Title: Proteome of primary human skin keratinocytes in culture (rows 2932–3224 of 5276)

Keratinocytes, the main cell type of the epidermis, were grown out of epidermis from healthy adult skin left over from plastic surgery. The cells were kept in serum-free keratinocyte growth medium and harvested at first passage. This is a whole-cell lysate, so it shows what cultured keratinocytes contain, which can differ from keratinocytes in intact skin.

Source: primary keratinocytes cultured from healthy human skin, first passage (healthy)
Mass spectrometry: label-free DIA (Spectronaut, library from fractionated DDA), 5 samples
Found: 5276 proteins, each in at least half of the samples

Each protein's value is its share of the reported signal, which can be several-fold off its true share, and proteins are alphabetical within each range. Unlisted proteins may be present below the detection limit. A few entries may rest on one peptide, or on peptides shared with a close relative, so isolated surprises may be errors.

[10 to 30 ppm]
AARSD1
ABCF2
ABHD16A
ACOX3
ADPGK
AGO2
AGO3
AGPAT5
AGT
AKR1B10
ALCAM
AP3M1
APOE
ARHGEF28
ARIH1
ASCC2
ATAD3B
ATP6AP1
BABAM2
BAIAP2L1
BCAM
BCL10
BDH2
BMS1
BOLA2
BPHL
BPNT1
BYSL
CASP1
CC2D1A
CC2D1B
CCDC50
CCZ1B/CCZ1
CEP170
CETN2
CFAP20
CGGBP1
CHCHD5
CHD3
CHMP2A
CIAO2B
CLASP1
CNOT1
CNOT9
COG7
COL12A1
COL6A1
COMMD3
COMMD3-BMI1
CST3
CTSV
CUL4B
CYP27B1
DCAKD
DCXR
DDX31
DDX51
DHRS7B
DHX16
DIMT1
DOK3
DPY30
DUSP14
EIF2B4
EIF4EBP1
EIF4G3
ELMO3
ELMOD2
ENAH
ENY2
EXOSC2
EXOSC5
FAM136A
FAM177A1
FDX1
FHL3
FYTTD1
GATD1
GBA1
GLT8D1
GNPAT
GOLGA3
GOLM1
GPAT3
GPKOW
GSDMA
GSTM1
GSTZ1
GTPBP1
H2AX
HAGH
HARS2
HDGFL3
HINT2
HINT3
HOMER3
HSD17B8
IK
IL18
INF2
IPO8
ITGB5
ITPKC
JUN
KCMF1
KIAA2013
KIFBP
KIRREL1
KRT23
LAMC1
LAMTOR3
LARP4
LARP7
LIG4
LOC400499
LPCAT3
LRPAP1
LRRC40
LSG1
MAP3K20
MAPK13
MAX
MCAT
MCTP2
MECP2
MECR
MFAP1
MIA3
MISP
MOB1B/MOB1A
MOB4
MRPL48
MRPS2
MTCH1
MTR
MXRA7
NCAPG
NCCRP1
NCS1
NDC1
NDE1
NDEL1
NDUFB5
NECAP2
NFIA
NFKB2
NFYC
NHLRC2
NOC3L
NOC4L
NSUN4
NT5DC3
NUBP1
NUP85
NXF1
OAS3
OGFR
OGT
OPLAH
ORMDL3
OTUD6B
PARP4
PDCD4
PDHX
PDXDC1
PFKM
PHRF1
PIGG
PIH1D1
PIK3C3
PIP4P1
PLAA
PNN
POF1B
POLR2G
POLR2H
POLR3A
PPAN-P2RY11
PPME1
PPP1R14C
PPP2R5D
PPP3CC
PPP6R1
PRKACA
PRKCI
PROCR
PRR14L
PSEN1
PSIP1
PTGES2
PTGR3
PTGS2
PUM3
PVR
PYCR2
PZP
RAB33B
RARS2
RBBP5
RBM26
RBM4
RBMS2
RFC4
RHOB
RPE
RPP30
RPS19BP1
RRAGA
RWDD4
SCD5
SDAD1
SDHC
SEC23B
SEL1L
SELENOK
SELENOT
SHMT1
SHTN1
SLC25A20
SLC33A1
SLC35B2
SLC35F6
SLC4A2
SLC67A1
SMARCA2
SMARCE1
SMC1A
SMC4
SNF8
SNRNP27
SPAG7
SPG21
SPINT1
SPOUT1
SPRYD4
SQLE
STEAP3
STK3
STRIP1
SUGP2
SUPT4H1
SYF2
SYNGR2
SYTL1
TAMM41
TAOK3
TAP2
TBC1D8
TBL1XR1
TEX10
TFCP2
THOC2
THOC6
TIGAR
TIMM23
TIMMDC1
TMED1
TMEM245
TMEM30A
TMEM63B
TMOD2
TNPO3
TRADD
TRIM32
TRIP13
TRMT1L
TSPAN14
TST
UBE2G2
UBFD1
UMPS
USP8
UTP3
VAC14
VKORC1L1
VPS16
VPS4A
VPS51
VPS52
VRK2
VTI1B
WASHC5
WDR46
WDR74
WFS1
WTAP
XRCC4
YKT6
ZC3H14
ZC3HC1
ZFP36L2
ZNF593
ZNF638